# Arabidopsis thaliana AT3g24190/MUJ8_17 (At3g24190)

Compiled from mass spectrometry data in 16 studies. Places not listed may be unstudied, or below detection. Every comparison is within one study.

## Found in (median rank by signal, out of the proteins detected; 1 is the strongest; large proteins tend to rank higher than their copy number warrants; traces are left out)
* leaf epidermis (Arabidopsis thaliana with Fusarium graminearum) | #1900 of 3600 (1 study)
* shoot | #2500 of 6000 (3 studies, 2400 to 4100)
* whole plant | #2400 of 4600 (3 studies, 1500 to 3800)
* seedling | #2400 of 4500 (4 studies, 910 to 3100)
* rosette | #2500 of 4600 (2 studies, 2400 to 2700)
* leaf epidermis | #2600 of 3700 (1 study)

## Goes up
* gun1-101 clpc1 double mutant (20 days) vs wild type (11 days) — seedlings of Arabidopsis thaliana Col-0 — 2× (n=3)
* 24 h white light vs 0 h (etiolated) — whole seedlings of Arabidopsis thaliana Col-0 grown 3 days in the dark — 5.4× (n=3)
* 48 h white light vs 0 h (etiolated) — whole seedlings of Arabidopsis thaliana Col-0 grown 3 days in the dark — 8.5× (n=3)
* 72 h white light vs 0 h (etiolated) — whole seedlings of Arabidopsis thaliana Col-0 grown 3 days in the dark — 7.9× (n=3)
* 96 h white light vs 0 h (etiolated) — whole seedlings of Arabidopsis thaliana Col-0 grown 3 days in the dark — 7.3× (n=3)

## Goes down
* 150 mM NaCl for 2 days vs untreated, in Col-0 — seedlings of Arabidopsis thaliana Col-0 — 1.7× (n=3)
* cycloheximide (24 h) vs no cycloheximide (24 h), wild type — 15-day-old Arabidopsis thaliana Col-0 seedlings grown on MS agar with 1% sucrose — 2.7× (n=5)

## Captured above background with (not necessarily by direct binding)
* AHA-labelled click enrichment vs no-AHA control — click-enriched newly synthesized proteins from Arabidopsis thaliana seedlings — 2.8× (n=4)